**SAUSA300_0482 – Polysaccharide biosynthesis protein, Staphylococcus aureus**

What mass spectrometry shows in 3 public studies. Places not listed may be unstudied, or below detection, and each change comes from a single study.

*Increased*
- 6 µM L15 (5 h) vs DMSO — Staphylococcus aureus USA300 Lac (JE2) cells — 4.1x (n=4)

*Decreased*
- 6 h vs 3 h of growth — cells of Staphylococcus aureus USA300 LAC grown in TSB — 1.5x (n=4)
- 16 h vs 3 h of growth — cells of Staphylococcus aureus USA300 LAC grown in TSB — 2x (n=4)
- cefazolin (16 µg/mL) vs untreated — Staphylococcus aureus USA300 JE2 cultures in BHI broth — 2.1x (n=3)